TSPAN33 Tetraspanin-33, Homo sapiens

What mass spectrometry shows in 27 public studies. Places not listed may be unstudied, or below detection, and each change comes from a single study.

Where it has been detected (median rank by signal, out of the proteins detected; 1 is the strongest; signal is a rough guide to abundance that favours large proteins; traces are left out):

- platelets: no. 1100 of 3300 (4 studies, 910 to 1600)
- blood platelets: no. 1200 of 2600 (4 studies, 760 to 1700)
- colorectal tumor: no. 4700 of 10000 (1 study)
- RC-K8 cells: no. 4300 of 7800 (1 study)
- Flp-In T-REx 293 cells: no. 5800 of 8300 (1 study)

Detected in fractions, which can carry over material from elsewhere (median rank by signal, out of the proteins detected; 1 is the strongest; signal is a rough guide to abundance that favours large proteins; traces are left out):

- blood plasma, extracellular vesicles: no. 230 of 840 (2 studies, 200 to 250)
- C91/PL cells, virions (Homo sapiens with Human T-lymphotropic virus 1): no. 370 of 2100 (1 study)
- BJAB cells, cell surface: no. 260 of 940 (1 study)
- LNCaP cells, extracellular vesicles: no. 920 of 3800 (1 study)

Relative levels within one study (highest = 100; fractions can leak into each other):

- EBV B lymphoblastoid cells cell surface 100, REH cells cell surface 37, RS4;11 cells cell surface 11
- COG-LL-356h cells 100, CCRF-SB cells 91, COG-LL-355h cells 33, 697 cells 32, down to COG-LL-319h cells 14

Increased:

- human HCC827 lung adenocarcinoma cells; gefitinib-resistant HCC827/GR vs parental HCC827: quantified only in GR resistant (n=3)
- human Huh7 hepatoma cells; 1 mM FAC vs untreated: quantified only in 1 mM FAC (n=4)
- human Huh7 hepatoma cells; 10 mM FAC with copper vs untreated: quantified only in 10 mM Cu-FAC (n=4)
- human OCI-Ly8 diffuse large B cell lymphoma cells; DOT1L inhibitor plus EZH2 inhibitor vs DMSO: 1.7x (n=4)
- tissue-engineered human veins; reconditioning with whole blood vs decellularized: 1.8x (n=15)

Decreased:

- primary B cells isolated from human peripheral blood and cultured; EBV infection (2 days) vs uninfected: 1.8x (n=3)
- primary B cells isolated from human peripheral blood and cultured; EBV infection (4 days) vs uninfected: 4.2x (n=3)
- primary B cells isolated from human peripheral blood and cultured; EBV infection (7 days) vs uninfected: 5.6x (n=3)
- primary B cells isolated from human peripheral blood and cultured; EBV infection (14 days) vs uninfected: 3.2x (n=3)
- human HEK293 wild-type cells; hypoxia (1% O2, 1 week) vs normoxia (21% O2): 1.7x (n=3)
- membrane proteins from human lung adenocarcinoma cell lines; CL1-5 cell line vs CL1-0 cell line: 4.4x (n=3)

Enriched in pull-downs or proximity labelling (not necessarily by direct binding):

- cell surface of human 293T cells; biotinylated glycoproteins vs non-biotinylated background, TECPR2 mutant cells: quantified only in MUT surface (n=4)

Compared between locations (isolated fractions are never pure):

- extracellular vesicles from conditioned medium of human Jurkat cells; 30,000 g pellet vs 10,000 g pellet: 1.9x higher (n=3)
- extracellular vesicles from conditioned medium of human Jurkat cells; 100,000 g pellet vs 10,000 g pellet: 4.5x higher (n=3)
- Homo sapiens cell surface; RS4;11 B-ALL cells vs EBV B lymphoblastoid cells: 9.1x lower (n=3)